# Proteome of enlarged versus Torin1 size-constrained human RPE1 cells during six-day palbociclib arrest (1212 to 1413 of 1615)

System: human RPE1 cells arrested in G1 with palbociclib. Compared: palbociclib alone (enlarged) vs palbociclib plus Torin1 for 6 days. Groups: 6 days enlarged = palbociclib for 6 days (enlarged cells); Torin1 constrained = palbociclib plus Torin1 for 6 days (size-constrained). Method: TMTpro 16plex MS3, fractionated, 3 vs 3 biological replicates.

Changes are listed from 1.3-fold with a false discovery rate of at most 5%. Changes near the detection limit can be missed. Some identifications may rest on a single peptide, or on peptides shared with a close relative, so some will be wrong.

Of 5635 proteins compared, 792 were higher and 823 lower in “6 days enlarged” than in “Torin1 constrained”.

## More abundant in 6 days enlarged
gene,accession,protein_name,fold_change,same_direction_in
DOLPP1,Q86YN1,Dolichyldiphosphatase 1,1.4×,3/3
PGM3,O95394,Phosphoacetylglucosamine mutase,1.4×,3/3
TUBB6,Q9BUF5,Tubulin beta-6 chain,1.4×,3/3
SLC12A4,Q9UP95,Solute carrier family 12 member 4,1.4×,3/3
INPPL1,O15357,"Phosphatidylinositol 3,4,5-trisphosphate 5-phosphatase 2",1.4×,3/3
ZDHHC13,Q8IUH4,Palmitoyltransferase ZDHHC13,1.4×,3/3
BAIAP2,Q9UQB8,BAR/IMD domain-containing adapter protein 2,1.4×,3/3
DCTN4,Q9UJW0,Dynactin subunit 4,1.4×,3/3
PPME1,Q9Y570,Protein phosphatase methylesterase 1,1.4×,3/3
IGFBP7,Q16270,Insulin-like growth factor-binding protein 7,1.4×,3/3
PPIB,P23284,Peptidyl-prolyl cis-trans isomerase B,1.4×,3/3
TNFRSF10B,O14763,Tumor necrosis factor receptor superfamily member 10B,1.4×,3/3
NRDC,O43847,Nardilysin,1.4×,3/3
IL17RA,Q96F46,Interleukin-17 receptor A,1.4×,3/3
UBE2J2,Q8N2K1,Ubiquitin-conjugating enzyme E2 J2,1.4×,3/3
DMD,P11532,Dystrophin,1.4×,3/3
TRIM26,Q12899,Tripartite motif-containing protein 26,1.4×,3/3
CERS2,Q96G23,Ceramide synthase 2,1.4×,3/3
TBC1D13,Q9NVG8,TBC1 domain family member 13,1.4×,3/3
TMEM214,Q6NUQ4,Transmembrane protein 214,1.4×,3/3
NUMB,P49757,Protein numb homolog,1.4×,3/3
KRT18,P05783,"Keratin, type I cytoskeletal 18",1.4×,3/3
MGST1,P10620,Microsomal glutathione S-transferase 1,1.4×,3/3
MYO1E,Q12965,Unconventional myosin-Ie,1.4×,3/3
MRC2,Q9UBG0,C-type mannose receptor 2,1.4×,3/3
SELENOT,P62341,Thioredoxin reductase-like selenoprotein T,1.4×,3/3
SEC23IP,Q9Y6Y8,SEC23-interacting protein,1.4×,3/3
CAMK2D,Q13557,Calcium/calmodulin-dependent protein kinase type II subunit delta,1.4×,3/3
CDC25B,P30305,M-phase inducer phosphatase 2,1.4×,3/3
SCRN2,Q96FV2,Secernin-2,1.4×,3/3
UBA1,P22314,Ubiquitin-like modifier-activating enzyme 1,1.4×,3/3
CYB5R1,Q9UHQ9,NADH-cytochrome b5 reductase 1,1.4×,3/3
SNX18,Q96RF0,Sorting nexin-18,1.4×,3/3
ZFYVE16,Q7Z3T8,Zinc finger FYVE domain-containing protein 16,1.4×,3/3
NEDD4L,Q96PU5,E3 ubiquitin-protein ligase NEDD4-like,1.4×,3/3
EHHADH,Q08426,Peroxisomal bifunctional enzyme,1.4×,3/3
PNPO,Q9NVS9,Pyridoxine-5'-phosphate oxidase,1.4×,3/3
PTEN,P60484,"Phosphatidylinositol 3,4,5-trisphosphate 3-phosphatase and dual-specificity protein phosphatase PTEN",1.4×,3/3
CHPF2,Q9P2E5,Chondroitin sulfate glucuronyltransferase,1.4×,3/3
SPTLC2,O15270,Serine palmitoyltransferase 2,1.4×,3/3
P3H4,Q92791,Endoplasmic reticulum protein SC65,1.4×,3/3
SLC35F6,Q8N357,Solute carrier family 35 member F6,1.4×,3/3
PRPSAP1,Q14558,Phosphoribosyl pyrophosphate synthase-associated protein 1,1.4×,3/3
ANKRD44,Q8N8A2,Serine/threonine-protein phosphatase 6 regulatory ankyrin repeat subunit B,1.4×,3/3
ARL6IP5,O75915,PRA1 family protein 3,1.4×,3/3
GLMN,Q92990,Glomulin,1.4×,3/3
PRKACA,P17612,cAMP-dependent protein kinase catalytic subunit alpha,1.4×,3/3
APEH,P13798,Acylamino-acid-releasing enzyme,1.4×,3/3
GMDS,O60547,"GDP-mannose 4,6 dehydratase",1.4×,3/3
FABP5,Q01469,Fatty acid-binding protein 5,1.4×,3/3
GFUS,Q13630,GDP-L-fucose synthase,1.4×,3/3
VPS41,P49754,Vacuolar protein sorting-associated protein 41 homolog,1.4×,3/3
GMPPB,Q9Y5P6,Mannose-1-phosphate guanylyltransferase catalytic subunit beta,1.4×,3/3
RANGAP1,P46060,Ran GTPase-activating protein 1,1.3×,3/3
MIB1,Q86YT6,E3 ubiquitin-protein ligase MIB1,1.3×,3/3
RAB1A,P62820,Ras-related protein Rab-1A,1.3×,3/3
RFC3,P40938,Replication factor C subunit 3,1.3×,3/3
CPEB4,Q17RY0,Cytoplasmic polyadenylation element-binding protein 4,1.3×,3/3
TFRC,P02786,Transferrin receptor protein 1,1.3×,3/3
CLPTM1L,Q96KA5,Lipid scramblase CLPTM1L,1.3×,3/3
GOT1,P17174,"Aspartate aminotransferase, cytoplasmic",1.3×,3/3
STX12,Q86Y82,Syntaxin-12,1.3×,3/3
ATP6V1G1,O75348,V-type proton ATPase subunit G 1,1.3×,3/3
LDLR,P01130,Low-density lipoprotein receptor,1.3×,3/3
MAPK3,P27361,Mitogen-activated protein kinase 3,1.3×,3/3
NDOR1,Q9UHB4,NADPH-dependent diflavin oxidoreductase 1,1.3×,3/3
RAB4B,P61018,Ras-related protein Rab-4B,1.3×,3/3
ZC3H7A,Q8IWR0,Zinc finger CCCH domain-containing protein 7A,1.3×,3/3
SEC24A,O95486,Protein transport protein Sec24A,1.3×,3/3
TSC22D2,O75157,TSC22 domain family protein 2,1.3×,3/3
UEVLD,Q8IX04,Ubiquitin-conjugating enzyme E2 variant 3,1.3×,3/3
DCTN6,O00399,Dynactin subunit 6,1.3×,3/3
MEAK7,Q6P9B6,MTOR-associated protein MEAK7,1.3×,3/3
PGK2,P07205,Phosphoglycerate kinase 2,1.3×,3/3
TGFBI,Q15582,Transforming growth factor-beta-induced protein ig-h3,1.3×,3/3
PYGB,P11216,"Glycogen phosphorylase, brain form",1.3×,3/3
FADS3,Q9Y5Q0,Fatty acid desaturase 3,1.3×,3/3
AP1S1,P61966,AP-1 complex subunit sigma-1A,1.3×,3/3
C1orf198,Q9H425,Uncharacterized protein C1orf198,1.3×,3/3
MBOAT7,Q96N66,Membrane-bound acylglycerophosphatidylinositol O-acyltransferase MBOAT7,1.3×,3/3
XRCC4,Q13426,DNA repair protein XRCC4,1.3×,3/3
NLRP10,Q86W26,"NACHT, LRR and PYD domains-containing protein 10",1.3×,3/3
TRIM4,Q9C037,E3 ubiquitin-protein ligase TRIM4,1.3×,3/3
GBE1,Q04446,"1,4-alpha-glucan-branching enzyme",1.3×,3/3
MSN,P26038,Moesin,1.3×,3/3
DCTN3,O75935,Dynactin subunit 3,1.3×,3/3
MVP,Q14764,Major vault protein,1.3×,3/3
GGH,Q92820,Gamma-glutamyl hydrolase,1.3×,3/3
KPNA6,O60684,Importin subunit alpha-7,1.3×,3/3
ALCAM,Q13740,CD166 antigen,1.3×,3/3
DHRS9,Q9BPW9,Dehydrogenase/reductase SDR family member 9,1.3×,3/3
NRBP1,Q9UHY1,Nuclear receptor-binding protein,1.3×,3/3
TMX3,Q96JJ7,Protein disulfide-isomerase TMX3,1.3×,3/3
G6PD,P11413,Glucose-6-phosphate 1-dehydrogenase,1.3×,3/3
CLASP2,O75122,CLIP-associating protein 2,1.3×,3/3
HSD17B4,P51659,Peroxisomal multifunctional enzyme type 2,1.3×,3/3
DCTN2,Q13561,Dynactin subunit 2,1.3×,3/3
RAB4A,P20338,Ras-related protein Rab-4A,1.3×,3/3
PIGS,Q96S52,GPI-anchor transamidase component PIGS,1.3×,3/3
LAMA4,Q16363,Laminin subunit alpha-4,1.3×,3/3

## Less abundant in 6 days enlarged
gene,accession,protein_name,fold_change,same_direction_in
SBF1,O95248,Myotubularin-related protein 5,1.4×,3/3
HEATR1,Q9H583,HEAT repeat-containing protein 1,1.4×,3/3
HNRNPL,P14866,Heterogeneous nuclear ribonucleoprotein L,1.4×,3/3
FRG1,Q14331,Protein FRG1,1.4×,3/3
FKBP5,Q13451,Peptidyl-prolyl cis-trans isomerase FKBP5,1.4×,3/3
NOL7,Q9UMY1,U3 small nucleolar RNA-associated protein NOL7,1.4×,3/3
SPATA20,Q8TB22,Spermatogenesis-associated protein 20,1.4×,3/3
WDR70,Q9NW82,WD repeat-containing protein 70,1.4×,3/3
MACROH2A2,Q9P0M6,Core histone macro-H2A.2,1.4×,3/3
NUCB1,Q02818,Nucleobindin-1,1.4×,3/3
MRPL53,Q96EL3,Large ribosomal subunit protein mL53,1.4×,3/3
NOC4L,Q9BVI4,Nucleolar complex protein 4 homolog,1.4×,3/3
MTREX,P42285,Exosome RNA helicase MTR4,1.4×,3/3
MET,P08581,Hepatocyte growth factor receptor,1.4×,3/3
ACAT1,P24752,"Acetyl-CoA acetyltransferase, mitochondrial",1.4×,3/3
NR2F1,P10589,COUP transcription factor 1,1.4×,3/3
MARCKSL1,P49006,MARCKS-related protein,1.4×,3/3
PRPF8,Q6P2Q9,Pre-mRNA-processing-splicing factor 8,1.4×,3/3
PLSCR3,Q9NRY6,Phospholipid scramblase 3,1.4×,3/3
UTP20,O75691,Small subunit processome component 20 homolog,1.4×,3/3
SMARCB1,Q12824,SWI/SNF-related matrix-associated actin-dependent regulator of chromatin subfamily B member 1,1.4×,3/3
MRPL41,Q8IXM3,Large ribosomal subunit protein mL41,1.4×,3/3
EXOSC2,Q13868,Exosome complex component RRP4,1.4×,3/3
EHD3,Q9NZN3,EH domain-containing protein 3,1.4×,3/3
MGAT4B,Q9UQ53,"Alpha-1,3-mannosyl-glycoprotein 4-beta-N-acetylglucosaminyltransferase B",1.4×,3/3
MRPS10,P82664,Small ribosomal subunit protein uS10m,1.4×,3/3
MRPL40,Q9NQ50,Large ribosomal subunit protein mL40,1.4×,3/3
THOC1,Q96FV9,THO complex subunit 1,1.4×,3/3
MRPL58,Q14197,Large ribosomal subunit protein mL62,1.4×,3/3
C9orf78,Q9NZ63,Splicing factor C9orf78,1.4×,3/3
CHMP4A,Q9BY43,Charged multivesicular body protein 4a,1.4×,3/3
MCMBP,Q9BTE3,Mini-chromosome maintenance complex-binding protein,1.4×,3/3
SENP3,Q9H4L4,Sentrin-specific protease 3,1.4×,3/3
CRIP2,P52943,Cysteine-rich protein 2,1.4×,3/3
CEP41,Q9BYV8,Centrosomal protein of 41 kDa,1.4×,3/3
ITGA3,P26006,Integrin alpha-3,1.4×,3/3
MRPS17,Q9Y2R5,Small ribosomal subunit protein uS17m,1.4×,3/3
SLX9,Q9NSI2,Ribosome biogenesis protein SLX9 homolog,1.4×,3/3
BRD4,O60885,Bromodomain-containing protein 4,1.4×,3/3
MRPL32,Q9BYC8,Large ribosomal subunit protein bL32m,1.4×,3/3
PDHX,O00330,"Pyruvate dehydrogenase protein X component, mitochondrial",1.4×,3/3
CTBP1,Q13363,C-terminal-binding protein 1,1.4×,3/3
RBM12,Q9NTZ6,RNA-binding protein 12,1.4×,3/3
HTRA2,O43464,"Serine protease HTRA2, mitochondrial",1.4×,3/3
SLC30A9,Q6PML9,"Proton-coupled zinc antiporter SLC30A9, mitochondrial",1.4×,3/3
SLTM,Q9NWH9,SAFB-like transcription modulator,1.4×,3/3
LZIC,Q8WZA0,Protein LZIC,1.3×,3/3
SH3BGRL,O75368,Adapter SH3BGRL,1.3×,3/3
AXL,P30530,Tyrosine-protein kinase receptor UFO,1.3×,3/3
NPC2,P61916,NPC intracellular cholesterol transporter 2,1.3×,3/3
YLPM1,P49750,YLP motif-containing protein 1,1.3×,3/3
PTBP1,P26599,Polypyrimidine tract-binding protein 1,1.3×,3/3
FCF1,Q9Y324,rRNA-processing protein FCF1 homolog,1.3×,3/3
TMEM181,Q9P2C4,Transmembrane protein 181,1.3×,3/3
THOC6,Q86W42,THO complex subunit 6,1.3×,3/3
NCOA5,Q9HCD5,Nuclear receptor coactivator 5,1.3×,3/3
SIN3A,Q96ST3,Paired amphipathic helix protein Sin3a,1.3×,3/3
SLC16A7,O60669,Monocarboxylate transporter 2,1.3×,3/3
WDSUB1,Q8N9V3,"WD repeat, SAM and U-box domain-containing protein 1",1.3×,3/3
HNRNPUL2,Q1KMD3,Heterogeneous nuclear ribonucleoprotein U-like protein 2,1.3×,3/3
UBE2D1,P51668,Ubiquitin-conjugating enzyme E2 D1,1.3×,3/3
KRI1,Q8N9T8,Protein KRI1 homolog,1.3×,3/3
NME3,Q13232,Nucleoside diphosphate kinase 3,1.3×,3/3
WDR36,Q8NI36,WD repeat-containing protein 36,1.3×,3/3
HIKESHI,Q53FT3,Protein Hikeshi,1.3×,3/3
BPTF,Q12830,Nucleosome-remodeling factor subunit BPTF,1.3×,3/3
C17orf75,Q9HAS0,Protein Njmu-R1,1.3×,3/3
PHB2,Q99623,Prohibitin-2,1.3×,3/3
FUBP1,Q96AE4,Far upstream element-binding protein 1,1.3×,3/3
POLR2E,P19388,"DNA-directed RNA polymerases I, II, and III subunit RPABC1",1.3×,3/3
DMAP1,Q9NPF5,DNA methyltransferase 1-associated protein 1,1.3×,3/3
GTF3C1,Q12789,General transcription factor 3C polypeptide 1,1.3×,3/3
URB2,Q14146,Unhealthy ribosome biogenesis protein 2 homolog,1.3×,3/3
API5,Q9BZZ5,Apoptosis inhibitor 5,1.3×,3/3
METTL5,Q9NRN9,rRNA N(6)-adenosine-methyltransferase METTL5,1.3×,3/3
MRPS33,Q9Y291,Small ribosomal subunit protein mS33,1.3×,3/3
RBPMS,Q93062,RNA-binding protein with multiple splicing,1.3×,3/3
IMPACT,Q9P2X3,Protein IMPACT,1.3×,3/3
SNRPD3,P62318,Small nuclear ribonucleoprotein Sm D3,1.3×,3/3
QTRT1,Q9BXR0,Queuine tRNA-ribosyltransferase catalytic subunit 1,1.3×,3/3
KCTD3,Q9Y597,BTB/POZ domain-containing protein KCTD3,1.3×,3/3
PPP1R8,Q12972,Nuclear inhibitor of protein phosphatase 1,1.3×,3/3
CWC22,Q9HCG8,Pre-mRNA-splicing factor CWC22 homolog,1.3×,3/3
DEK,P35659,Protein DEK,1.3×,3/3
ATP2B1,P20020,Plasma membrane calcium-transporting ATPase 1,1.3×,3/3
HNRNPH3,P31942,Heterogeneous nuclear ribonucleoprotein H3,1.3×,3/3
PDS5A,Q29RF7,Sister chromatid cohesion protein PDS5 homolog A,1.3×,3/3
CRBN,Q96SW2,Protein cereblon,1.3×,3/3
HEXA,P06865,Beta-hexosaminidase subunit alpha,1.3×,3/3
KDM3B,Q7LBC6,Lysine-specific demethylase 3B,1.3×,3/3
GLT8D1,Q68CQ7,Glycosyltransferase 8 domain-containing protein 1,1.3×,3/3
PTGES2,Q9H7Z7,Prostaglandin E synthase 2,1.3×,3/3
WDR74,Q6RFH5,WD repeat-containing protein 74,1.3×,3/3
OPA1,O60313,"Dynamin-like GTPase OPA1, mitochondrial",1.3×,3/3
PQBP1,O60828,Polyglutamine-binding protein 1,1.3×,3/3
COA7,Q96BR5,Cytochrome c oxidase assembly factor 7,1.3×,3/3
VPS13D,Q5THJ4,Intermembrane lipid transfer protein VPS13D,1.3×,3/3
HNRNPH1,P31943,Heterogeneous nuclear ribonucleoprotein H,1.3×,3/3
PTPRF,P10586,Receptor-type tyrosine-protein phosphatase F,1.3×,3/3
WRNIP1,Q96S55,ATPase WRNIP1,1.3×,3/3
METTL16,Q86W50,RNA N(6)-adenosine-methyltransferase METTL16,1.3×,3/3
PABPN1,Q86U42,Polyadenylate-binding protein 2,1.3×,3/3